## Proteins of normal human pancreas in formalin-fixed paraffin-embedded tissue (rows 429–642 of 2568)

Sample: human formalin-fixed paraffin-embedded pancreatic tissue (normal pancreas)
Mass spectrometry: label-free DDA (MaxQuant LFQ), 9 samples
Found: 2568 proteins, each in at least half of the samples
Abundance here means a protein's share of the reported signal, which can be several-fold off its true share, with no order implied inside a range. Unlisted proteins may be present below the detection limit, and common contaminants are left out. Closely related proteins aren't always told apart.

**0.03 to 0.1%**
ABHD14B
ACADM
ADH5
AKR1B1
AKR7A2
ALDH1L1
ANXA1
AP1B1
AP2B1
ARPC2
ATIC
ATP5F1C
ATP5PB
ATP6V1A
B4DMI7, Endosome/lysosome-associated apoptosis and autophagy regulator 1
BCAP31
BCAT1
BLVRB
C4A
CA1
CBR1
CHID1
CMPK1
COX5A
CPT2
CRAT
CSE1L
CTNND1
CTRL
CYCS
DCTN1
DDB1
ECHS1
ECI1
EIF3B
EIF3C/EIF3CL
EIF3L
EIF4G1
EPHX2
ERP29
FAU
FBP1
FKBP2
FKBP3
FN1
FTH1
GAA
GAMT
GFUS
GMPPB
GNAS
GNB1
GSR
GSTM3
H2AX/H2AC1
H2AZ2/H2AZ1
H2BC21/H2BC3/H2BC17/…
HADH
HID1
HNRNPH1
HNRNPL
HPX
IGL@
ILF2
IMPA2
KLK1
KRT7
LAP3
LARS1
LMNB1
LONP1
LUM
MACROH2A1
MACROH2A2
MAOA
MARS1
MAT2A
MTHFD1
MVP
MYL9
NARS1
NCLN
NPEPPS
NUMA1
PCYOX1
PDCD4
PDCD6IP
PDHA1
PDHB
PFKL
PGM3
PPA1
PPP1CB
PRPF8
PSMA1
PSMA6
PSMD2
PSME1
PYGB
Q96K68, cDNA FLJ14473 fis, clone MAMMA1001080, highly similar to Homo sapiens SNC73 protein (SNC73) mRNA
RAB11B/RAB11A
RAB1A
RAB6A
RAN
RARS1
RBMX
RBP1
RHOA
RNH1
RNPEP
RPL18A
RPS23
SAMHD1
SAR1B
SEC11C
SEC24D
SEC61B
SEPTIN2
SERBP1
SERPINI2
SNTB1
SOD2
SORBS2
SPCS2
SRP68
SRP72
SSR1
ST13/ST13P5/ST13P4
STIP1
SUCLG1
SUCLG2
SURF4
SYNCRIP
TECR
TMED10
TPM3
TST
TUBB
TXN
UBE2N
UGDH
UGP2
UTRN
VAPA
VAT1
VDAC1
VDAC2
VPS35
WDR1

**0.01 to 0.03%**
ACADS
ACTR2
ALAD
ANXA11
APEX1
ARPC1A
CAPN2
CAPZB
CDK5RAP3
CLU
CNPY2
COL18A1
COPE
COX5B
CSTB
DBI
DDRGK1
DNAJB11
DSTN
EIF3E
ERO1B
FAM162A
FARSA
GATD3
GLOD4
GRHPR
GSTO1
HDGF
HINT1
HK1
HSPA4
IDH3A
IGHM
KIF5B
KTN1
LAMC1
LRRC47
MCCC2
MLEC
MTDH
NDUFA9
NDUFV1
NID1
OGN
PDXK
PGD
PGRMC2
PRKAR2A
PSMA7
PSMB1
PSME2
RAB7A
RPLP1
S100A6
S100A9
SCFD1
SEL1L
SET
SF3B1
SNRNP200
SPR
SQOR
TGM2
TTR
UFM1